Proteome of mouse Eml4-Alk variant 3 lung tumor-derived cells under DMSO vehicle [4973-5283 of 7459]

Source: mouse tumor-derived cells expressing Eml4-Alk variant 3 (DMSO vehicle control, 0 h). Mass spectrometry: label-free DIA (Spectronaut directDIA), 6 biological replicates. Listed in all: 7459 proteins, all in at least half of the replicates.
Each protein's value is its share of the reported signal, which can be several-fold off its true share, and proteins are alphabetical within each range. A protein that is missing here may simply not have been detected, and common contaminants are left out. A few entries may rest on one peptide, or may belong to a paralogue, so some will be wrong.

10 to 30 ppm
* Abt1
* Acp2
* Akap10
* Alkbh6
* Ankrd52
* Anks1a
* Ap4e1
* Armc6
* Armt1
* Atg2b
* Atp11b
* Bad
* Bag5
* Cacul1
* Cblb
* Cd28
* Cebpzos
* Cnep1r1
* Cnot6l
* Cog8
* Coprs
* Ctbs
* Ddi1
* Ddx28
* Derl2
* Dnase2
* Dtd1
* Eif4enif1
* Elf1
* Eogt
* Erg28
* Fam210b
* Fam83g
* Farp2
* Fbln1
* Fbxo30
* Fkbp15
* Flrt3
* Foxg1
* Glul
* Gmip
* Golph3l
* Gpat4
* Gpx8
* Gxylt1
* Helb
* Hemk2
* Hnf4a
* Igfbp3
* Kif3b
* Klra7
* Lancl3
* Leo1
* Lin9
* Lrrc20
* Lrrc41
* Lzts2
* Maco1
* Man2b1
* Man2c1
* Marcks
* Mbip
* Med20
* Mettl7a1
* Mif4gd
* Mmtag2
* Mrpl51
* Myo6
* Nanp
* Nav2
* Nedd1
* Npl
* Nrp2
* Odc1
* Orc4
* Pafah2
* Pex3
* Phc3
* Pms1
* Polr3b
* Ppt1
* Proser2
* Ptar1
* Q8K039 Uncharacterized protein KIAA1143 homolog
* Raf1
* Rere
* Ripor1
* Rnaseh2b
* Rp2
* Samd4b
* Sars2
* Scap
* Scfd2
* Scoc
* Secisbp2l
* Selenof
* Sgms1
* Sike1
* Slc25a17
* Slc25a32
* Slc30a9
* Smc5
* Smcr8
* Snx8
* Spin1
* Srpk2
* St3gal4
* St3gal6
* Suv39h1
* Tdp2
* Tfam
* Tgif1/Tgif2
* Timmdc1
* Tm9sf1
* Tprg1l
* Tsc1
* Ubtd2
* Vti1a
* Vwa8
* Wdr76
* Wwp2
* Zcchc4
* Znf609
* Znf687
* Zyg11b

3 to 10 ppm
* Abcb6
* Abhd1
* Acot8
* Adgre5
* Agpat4
* Agpat5
* Aim2
* Aldoc
* Alk
* Anapc16
* Ankrd49
* Arhgap12
* Arhgap18
* Asxl2
* Atg101
* Atp11c
* Atp7a
* Atrx
* Banp
* Bpgm
* Bphl
* Btg1
* C1qtnf3
* Cars2
* Cav2
* Ccdc174
* Cd38
* Cdh13
* Cdk5rap2
* Cetn3
* Cfap418
* Chac1
* Clip2
* Cln8
* Cmtm3
* Cog5
* Commd4
* Commd6
* Coq3
* Cox7b
* Csad
* Cxxc1
* Cyb5r4
* Dapk3
* Ddx11
* Dguok
* Dhrsx
* Dhx32
* Dis3l2
* Dph7
* Dpys
* DSCC1
* Edem3
* Efemp1
* Entpd5
* Epb41l1
* Fam234a
* Fbxo38
* Fbxo5
* Fra10ac1
* Furin
* Gan
* Gdpgp1
* Glrx2
* Golga7
* Gosr1
* Gpatch8
* Gpr89
* Gstp2
* Haus3
* Herc1
* Hmces
* Hmgcr
* Il1rap
* Inava
* Ints14
* Irgm1
* Itgb5
* Kgd4
* Kiaa2013
* Klf13
* L3hypdh
* Lix1l
* Lman2l
* Lyplal1
* Maea
* Man1b1
* Mapre2
* Mcub
* Mfn1
* Mfsd1
* Mgrn1
* Mios
* Mmaa
* Naaa
* Naglu
* Nat2
* Ncoa3
* Ncoa4
* Nexn
* Nfkbia
* Nfrkb
* Nr2f6
* Nt5dc1
* Olfr1122
* Optn
* Paat
* Pacsin3
* Paxip1
* Pccb
* Pcdhgb6
* Pdzd11
* Pi4kb
* Pitpnm1
* Polr1f
* Ptdss2
* Ptrh1
* Rabac1
* Rabgap1l
* Rasal2
* Rc3h1
* Rdh14
* Recql
* Rel
* Renbp
* Rfx1
* Rprd2
* Rpusd2
* Rxrb
* Samd1
* Scrn3
* Serhl
* Sf3b5
* Ska2
* Skil
* Slc11a2
* Slc1a4
* Slc35a2
* Slc35e1
* Slc39a6
* Smarcd3
* Sos1
* Sp3
* Srfbp1
* St6gal1
* Sts
* Sumf1
* Taf6l
* Tax1bp1
* Tefm
* Tfb1m
* Tgoln1
* Them4
* Thg1l
* Tinagl1
* Tmem242
* Tmem259
* Tmtc3
* Tom1l1
* Tp53rkb
* Trim3
* Trpc4ap
* Trub2
* Tsc22d2
* Tulp3
* Uimc1
* Uqcc4
* Usp16
* Usp25
* Usp34
* Usp35
* Usp48
* Vcpip1
* Vps18
* Wdfy1
* Wdr13
* Wdr45b
* Ythdc2
* Zdhhc3
* Zfand1
* Zfp871
* Zftraf1
* Znf143
* Znf516
* Znf830
* Zxdb/Zxdc